# Escherichia coli tdcE, PFL-like enzyme TdcE [P42632]

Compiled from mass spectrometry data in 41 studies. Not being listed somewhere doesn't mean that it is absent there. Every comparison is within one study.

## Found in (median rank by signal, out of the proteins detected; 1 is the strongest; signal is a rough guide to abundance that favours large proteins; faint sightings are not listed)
  adhered cells [#130 of 1000 (1 study)]
  cultured cells [#210 of 1900 (29 studies, middle half 120 to 390)]
  cultured cells (Escherichia coli with Escherichia phage hildybeyeler) [#580 of 2400 (1 study)]
  cultured cells (Escherichia coli with Escherichia virus T7) [#780 of 2700 (1 study)]
  biofilm [#830 of 2100 (2 studies, 440 to 1200)]

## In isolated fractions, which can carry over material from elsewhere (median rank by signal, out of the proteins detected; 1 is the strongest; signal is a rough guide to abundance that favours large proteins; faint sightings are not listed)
  cultured cells, Tris-soluble fraction [#45 of 830 (1 study)]
  cultured cells, insoluble fraction [#240 of 1200 (2 studies, 4 to 490)]
  cultured cells, inclusion bodies [#260 of 1100 (1 study)]
  cultured cells, membrane vesicles, gradient fraction 8 [#340 of 2000 (1 study)]
  cultured cells, membrane vesicles [#320 of 1500 (1 study)]
  cultured cells, membrane vesicles, gradient fraction 7 [#420 of 2000 (1 study)]
  cultured cells, membrane vesicles, gradient fraction 11 [#430 of 1900 (1 study)]
  cultured cells, membranes [#500 of 2000 (1 study)]
  cultured cells, membrane vesicles, gradient fraction 6 [#540 of 2000 (1 study)]

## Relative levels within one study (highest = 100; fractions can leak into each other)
  fractions of cultured cells: membrane vesicles, gradient fraction 8 100, membrane vesicles 90, membrane vesicles, gradient fraction 7 79, membrane vesicles, gradient fraction 10 75, down to membrane vesicles, gradient fraction 4 54
  fractions of cultured cells: Tris-soluble fraction 100, Tris/Triton X-100-soluble fraction 13, Tris/SDS-soluble fraction 8

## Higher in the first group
  uropathogenic Escherichia coli CFT073 cells grown in MOPS glucose minimal medium | fur ryhB double deletion vs wild type, anaerobic growth | 2.1× (n=3)
  Escherichia coli K-12 MG1655 cultures | 5x rnpA49 amplification vs rnpA49 parent, both at 30 C | 1.3× (n=2)
  Escherichia coli K-12 MG1655 cultures | 5x rnpA49 amplification vs rnpA49 parent, both at 40 C | 2.3× (n=2)

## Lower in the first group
  Escherichia coli K-12 MG1655 cells | L31 deletion vs wild type | 4.4× (n=3)
  Escherichia coli MG1655 cells grown in LB | dnaKJ deletion vs wild type | 18× (n=2)
  Escherichia coli MG1655 cells grown in LB | dnaKJ and lon deletion vs wild type | 7.8× (n=2)
  Escherichia coli BW25113 cultures | CP4-57 prophage deletion vs wild type, mid-log in LB | 2.3× (n=3)
  Escherichia coli BW25113 cultures carrying the pMW118 vector | CP4-57 prophage deletion vs wild type, both with pMW118 vector | 5.1× (n=3)
  Escherichia coli BW25113 cultures carrying the pMW118 vector | ssrA deletion vs wild type, both with pMW118 vector | 3.7× (n=3)
  Escherichia coli MG1655 cultures | ssrA deletion vs wild type, mid-log in LB | 2× (n=3)
  Escherichia coli K-12 cells growing in LB | 90 min outgrowth vs stationary phase (0 min) | 4.5× (n=2)
  extraintestinal pathogenic Escherichia coli strain UTI89 grown in LB to mid-log phase | miaA deletion vs wild type | 1.7× (n=3)
  Escherichia coli ATCC 25922 grown to early stationary phase in Mueller-Hinton broth | nitroxoline-resistant mutant M10 vs wild type | 3.5× (n=4)
  Escherichia coli ATCC 25922 cultures in LB medium | recA deletion vs wild type, both treated with ciprofloxacin | 2.2× (n=6)
  Escherichia coli clinical isolate FI14 cultures in LB medium | recA deletion vs wild type, both treated with ciprofloxacin | 32× (n=6)
  Escherichia coli BW25113 cells grown anaerobically in LB with nitrate | tusA deletion vs wild type | 26× (n=3)
  Escherichia coli BW25113 cells grown anaerobically in LB with nitrate | mnmA deletion vs wild type | 200× (n=3)

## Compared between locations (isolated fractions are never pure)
  Escherichia coli K-12 MG1655 cells grown in LB to early stationary phase | Tris/Triton X-100-soluble fraction vs Tris-soluble fraction | 5.3× lower (n=3)
  Escherichia coli K-12 MG1655 cells grown in LB to early stationary phase | Tris/SDS-soluble fraction vs Tris-soluble fraction | 12× lower (n=3)